Title: BolA-like protein 2 (Bola2b) in Mesocricetus auratus

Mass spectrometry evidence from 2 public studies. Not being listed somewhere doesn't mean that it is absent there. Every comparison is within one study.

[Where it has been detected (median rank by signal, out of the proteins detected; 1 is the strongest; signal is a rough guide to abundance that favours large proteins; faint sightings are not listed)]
inferior colliculus; no. 1900 of 5000 (1 study)
BHK-21 cells; no. 2900 of 7000 (1 study)

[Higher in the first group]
4 °C cold exposure vs 37 °C [hamster BHK-21 fibroblast cells]: 1.3x (n=4)